Title: Mus musculus Peptidyl-prolyl cis-trans isomerase FKBP5 (Fkbp5) (entries 1 to 190 of 380)

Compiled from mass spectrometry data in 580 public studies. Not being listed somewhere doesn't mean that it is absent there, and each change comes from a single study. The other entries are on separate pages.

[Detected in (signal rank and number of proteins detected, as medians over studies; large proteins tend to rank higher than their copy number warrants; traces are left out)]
  skin fibroblasts [no. 230 of 5400 (1 study)]
  NSC-34 cells [no. 260 of 6300 (1 study)]
  γδT17 cells [no. 280 of 6100 (1 study)]
  thymus [no. 380 of 7800 (3 studies, 180 to 390)]
  blood myeloid cells [no. 400 of 6000 (1 study)]
  AML12 cells [no. 570 of 5800 (2 studies, 380 to 750)]
  N9 microglia [no. 600 of 6300 (1 study)]
  T cells [no. 550 of 5100 (4 studies, 240 to 1100)]
  LLC cells [no. 570 of 5500 (1 study)]
  ML-1 cells [no. 680 of 7000 (1 study)]
  B16-F10 cells [no. 700 of 7400 (1 study)]
  ovary [no. 710 of 6900 (2 studies, 340 to 1100)]
  CGR8 cells [no. 660 of 6000 (1 study)]
  cytotoxic T cells [no. 710 of 6600 (5 studies, 440 to 840)]
  lymph node T cells [no. 730 of 7000 (1 study)]
  J774A.1 cells [no. 680 of 5900 (1 study)]
  BMA3.1A7 cells [no. 670 of 5500 (1 study)]
  activated splenocytes [no. 660 of 5000 (1 study)]
  natural killer cells [no. 630 of 4600 (2 studies, 580 to 690)]
  inhibitory forebrain neurons [no. 600 of 3800 (1 study)]
  liver sinusoidal endothelial cells [no. 790 of 6500 (1 study)]
  cortical thymic epithelial cells [no. 540 of 2900 (1 study)]
  Y1 cells [no. 580 of 3400 (1 study)]
  pancreatic cancer organoids [no. 720 of 5100 (1 study)]
  induced regulatory T cells [no. 620 of 3800 (1 study)]
  spermatogonia [no. 790 of 5900 (2 studies, 570 to 1000)]
  3T3-L1 adipocytes [no. 560 of 3000 (1 study)]
  B16 cells [no. 810 of 5600 (1 study)]
  kidney tubules [no. 840 of 6100 (2 studies, 820 to 860)]
  nucleus pulposus [no. 740 of 4300 (1 study)]
  pericytes [no. 820 of 5000 (1 study)]
  CD8+ T cells [no. 940 of 6500 (15 studies, middle half 670 to 1300)]
  hepatocytes [no. 950 of 6600 (3 studies, 340 to 1700)]
  orthotopic ovarian tumor [no. 360 of 930 (1 study)]
  leukemia stem cells [no. 920 of 6100 (2 studies, 810 to 1000)]
  granulosa cells [no. 680 of 3200 (1 study)]
  CD4+ T cells [no. 930 of 6100 (9 studies, middle half 830 to 1000)]
  colon epithelial cells [no. 1000 of 6800 (3 studies, 870 to 2100)]
  bone marrow inflammatory monocytes [no. 1000 of 6700 (1 study)]
  MH22a cells [no. 1000 of 6300 (1 study)]
  cortical neurons (Mus musculus with West Nile virus) [no. 900 of 4800 (1 study)]
  blood progenitor cells [no. 1200 of 8300 (1 study)]
  posterior presomitic mesoderm [no. 1100 of 7400 (1 study)]
  anterior presomitic mesoderm [no. 1200 of 7500 (1 study)]
  MEF cells [no. 950 of 5100 (1 study)]
  bone marrow monocytes [no. 870 of 4100 (1 study)]
  activated CD4+ T cells [no. 930 of 4600 (2 studies, 790 to 1100)]
  muscle stem cells [no. 1100 of 5900 (2 studies, 670 to 1500)]
  mini-oocytes [no. 1100 of 6000 (1 study)]
  naive CD8+ T cells [no. 960 of 4700 (2 studies, 790 to 1100)]
  embryo head [no. 1200 of 7400 (1 study)]
  bone marrow neutrophils [no. 900 of 4000 (3 studies, 740 to 2000)]
  microglia [no. 1100 of 6000 (9 studies, middle half 940 to 1400)]
  somites [no. 1200 of 7500 (1 study)]
  glomeruli [no. 1400 of 9700 (1 study)]
  hematopoietic progenitor cells [no. 1200 of 6600 (1 study)]
  T-cell blasts [no. 930 of 4100 (1 study)]
  pluripotent stem cells [no. 1200 of 7000 (1 study)]
  spermatocytes [no. 1200 of 7000 (1 study)]
  gastruloids [no. 1100 of 5000 (1 study)]
  lung neutrophils [no. 970 of 4000 (2 studies, 910 to 1000)]
  Neuro-2a cells [no. 1300 of 6900 (3 studies, 980 to 1800)]
  cortical GFP-negative cells [no. 1000 of 3900 (2 studies, 430 to 1600)]
  naive CD4+ T cells [no. 990 of 3800 (3 studies, 250 to 1300)]
  liver endothelial cells [no. 1000 of 4100 (1 study)]
  paw skin [no. 1300 of 6900 (2 studies, 550 to 2100)]
  Hoxb8-FL cells [no. 840 of 2600 (1 study)]
  hepatoma cells [no. 1500 of 8600 (1 study)]
  cancer-associated fibroblasts [no. 1200 of 5500 (1 study)]
  cultured microglia [no. 1400 of 7000 (1 study)]
  forebrain [no. 1500 of 7600 (1 study)]
  embryonic stem cells [no. 1200 of 5000 (25 studies, middle half 960 to 1500)]
  forebrain excitatory neurons [no. 1200 of 4700 (1 study)]
  spinal cord neural stem cells [no. 1300 of 5400 (1 study)]
  preMegE bone marrow progenitors [no. 1100 of 4200 (1 study)]
  colon (Mus musculus with Citrobacter rodentium) [no. 1200 of 4700 (1 study)]
  MutuDC cells [no. 1400 of 6400 (1 study)]
  blood basophils [no. 1100 of 3700 (1 study)]
  peritoneal macrophages [no. 1500 of 6800 (1 study)]
  Th2 cells [no. 1500 of 7200 (2 studies, 920 to 2100)]
  large intestine [no. 1500 of 7300 (1 study)]
  intestinal epithelial cells [no. 1600 of 7300 (1 study)]
  lung tumor [no. 1300 of 5000 (2 studies, 590 to 2000)]
  visceral adipose tissue [no. 1500 of 6300 (2 studies, 1200 to 1800)]
  E0771 cells [no. 1400 of 6000 (1 study)]
  neural stem cells [no. 1200 of 4000 (3 studies, 910 to 1700)]
  epididymal white adipose tissue [no. 1400 of 5500 (4 studies, 670 to 2900)]
  peripheral nerve [no. 1000 of 2900 (1 study)]
  Th17 cells [no. 1300 of 4600 (2 studies, 800 to 1700)]
  gonadal adipose tissue [no. 1500 of 6400 (1 study)]
  spinal cord macrophages [no. 1700 of 8400 (1 study)]
  spinal cord stem cell cultures [no. 1300 of 4900 (1 study)]
  B cells [no. 1500 of 6000 (3 studies, 1500 to 1600)]
  Hoxb8 progenitor cells [no. 1300 of 4800 (1 study)]
  mesangial cells [no. 1100 of 3500 (1 study)]
  head [no. 1500 of 5800 (1 study)]
  spleen [no. 1600 of 6300 (12 studies, middle half 1200 to 2000)]
  cortical neurons [no. 1400 of 5500 (6 studies, 970 to 2900)]
  lung fibroblasts [no. 1700 of 7100 (1 study)]
  immortalized macrophages [no. 1400 of 4900 (1 study)]
  subcutaneous adipose tissue [no. 1600 of 6200 (2 studies, 1400 to 1700)]
  spleen B cells [no. 1500 of 5900 (2 studies, 1500 to 1600)]
  spleen T cells [no. 1200 of 3300 (1 study)]
  thoracic aorta [no. 1800 of 7900 (1 study)]
  peritoneal exudate cells [no. 1400 of 4700 (1 study)]
  diaphragm [no. 1600 of 6100 (1 study)]
  mIMCD-3 cells [no. 1400 of 5100 (2 studies, 1100 to 1800)]
  Ba/F3 cells [no. 1400 of 4900 (3 studies, 1200 to 1500)]
  neocortex [no. 1500 of 5100 (1 study)]
  kidney [no. 1500 of 5500 (22 studies, middle half 1300 to 2200)]
  subcutaneous white adipose tissue [no. 1600 of 6100 (3 studies, 1500 to 1700)]
  fibroblasts [no. 1600 of 6400 (2 studies, 1400 to 1900)]
  NIH-3T3 cells [no. 1500 of 5300 (6 studies, 1000 to 3200)]
  cortex [no. 1700 of 6700 (1 study)]
  MII oocytes [no. 1500 of 5200 (2 studies, 1000 to 2000)]
  proximal colon [no. 1600 of 5900 (1 study)]
  lung adenocarcinoma cells [no. 1600 of 5500 (1 study)]
  late 2-cell embryo [no. 1500 of 5200 (2 studies, 1100 to 2000)]
  neuroblastoma tumor [no. 2000 of 8200 (2 studies, 1900 to 2100)]
  AML cells [no. 1600 of 5600 (1 study)]
  intestine [no. 1700 of 6200 (2 studies, 970 to 2500)]
  cardiac endothelial cells [no. 1000 of 2100 (1 study)]
  tenocytes [no. 1700 of 6200 (1 study)]
  full-grown oocytes [no. 1400 of 4200 (1 study)]
  cecum [no. 1500 of 4200 (1 study)]
  late 1-cell embryo [no. 1600 of 5200 (2 studies, 1000 to 2200)]
  Hepa 1-6 cells [no. 1800 of 6100 (2 studies, 1600 to 1900)]
  dentate gyrus granule cell layer [no. 1400 of 3700 (1 study)]
  testis [no. 1600 of 5200 (9 studies, middle half 1300 to 1700)]
  bone marrow pro/pre-B cells [no. 1500 of 4200 (1 study)]
  immortalized bone marrow-derived macrophages [no. 1600 of 5100 (3 studies, 760 to 1900)]
  liver [no. 1700 of 5200 (68 studies, middle half 1200 to 2100)]
  stomach [no. 2000 of 7700 (3 studies, 1600 to 3400)]
  preCFU-E bone marrow progenitors [no. 1500 of 4400 (1 study)]
  splenic CD4+ T cells [no. 950 of 1700 (1 study)]
  activated B cells [no. 2000 of 7800 (2 studies, 1800 to 2300)]
  blastocyst [no. 1700 of 5200 (2 studies, 1200 to 2100)]
  peritoneal mast cells [no. 1600 of 4700 (1 study)]
  cecal submucosal edema [no. 1100 of 2100 (1 study)]
  RAW264.7 cells [no. 1700 of 5100 (4 studies, 1300 to 2000)]
  BV-2 cells [no. 1900 of 6100 (4 studies, 1600 to 2400)]
  lineage-negative bone marrow cells [no. 1500 of 4000 (1 study)]
  lacrimal gland [no. 920 of 1500 (1 study)]
  embryonic fibroblasts [no. 1900 of 6400 (20 studies, middle half 1300 to 2500)]
  pancreatic cancer cells [no. 2000 of 7100 (1 study)]
  cortical astrocytes [no. 2000 of 6500 (1 study)]
  pancreatic islets [no. 2000 of 7200 (4 studies, 1200 to 2300)]
  Hoxb8-derived neutrophils [no. 1500 of 3900 (1 study)]
  bone marrow-derived macrophages [no. 1900 of 6200 (8 studies, middle half 1400 to 2300)]
  CLU177 cells [no. 1600 of 4100 (1 study)]
  marginal zone B cells [no. 1700 of 4900 (1 study)]
  splenic marginal zone B cells [no. 1700 of 4900 (1 study)]
  small intestine [no. 1900 of 6000 (2 studies, 1300 to 2500)]
  prostate [no. 1400 of 3100 (2 studies, 1300 to 1400)]
  bone marrow [no. 1700 of 4400 (4 studies, 700 to 1700)]
  synovial fluid [no. 1100 of 2000 (1 study)]
  iKras PDAC cells [no. 1800 of 5100 (1 study)]
  kidney (Mus musculus with Mouse kidney parvovirus) [no. 1200 of 2100 (1 study)]
  IMG microglial cells [no. 2200 of 7700 (2 studies, 1700 to 2700)]
  heart left ventricle [no. 1800 of 5000 (3 studies, 1200 to 2300)]
  circle of Willis [no. 1600 of 4000 (1 study)]
  sperm [no. 1800 of 4600 (2 studies, 1700 to 1800)]
  Pfa1 embryonic fibroblasts [no. 1400 of 2800 (1 study)]
  glomerular endothelial cells [no. 1700 of 4000 (1 study)]
  midbrain [no. 1900 of 5100 (1 study)]
  thalamus [no. 2500 of 8800 (1 study)]
  intestinal crypts [no. 1700 of 4100 (1 study)]
  lung tumor-derived cells [no. 1100 of 1800 (1 study)]
  dorsal root ganglion [no. 2400 of 7900 (3 studies, 2100 to 2500)]
  GT1-7 cells [no. 1600 of 3700 (1 study)]
  glomerulus [no. 1700 of 4200 (5 studies, 1000 to 3900)]
  MIN6 cells [no. 2000 of 5600 (2 studies, 1600 to 2400)]
  embryo [no. 2000 of 5400 (2 studies, 1600 to 2400)]
  neural retina [no. 2100 of 6200 (2 studies, 1600 to 2600)]
  LSK hematopoietic stem and progenitor cells [no. 1000 of 1500 (1 study)]
  pancreas [no. 2300 of 7400 (2 studies, 2200 to 2400)]
  RIL-175 cells [no. 1200 of 1900 (1 study)]
  hippocampus [no. 2000 of 5300 (24 studies, middle half 1700 to 3100)]
  muscle satellite cells [no. 1400 of 2700 (1 study)]
  C2C12 cells [no. 2100 of 6100 (2 studies, 1500 to 2700)]
  monocytic MDSCs [no. 1200 of 1900 (1 study)]
  macrophages [no. 2000 of 5500 (2 studies, 1900 to 2100)]
  KPK cells [no. 1600 of 3700 (1 study)]
  muscle [no. 1600 of 3500 (2 studies, 980 to 2200)]
  quadriceps muscle [no. 1900 of 4700 (2 studies, 1500 to 2200)]
  colon [no. 1700 of 3700 (8 studies, middle half 1500 to 2200)]
  gastric epithelial cells [no. 1800 of 4400 (1 study)]
  alveolar macrophages [no. 1700 of 4000 (1 study)]
  kidney glomerulus [no. 2600 of 8800 (1 study)]
  retinal progenitor cells [no. 1900 of 4700 (1 study)]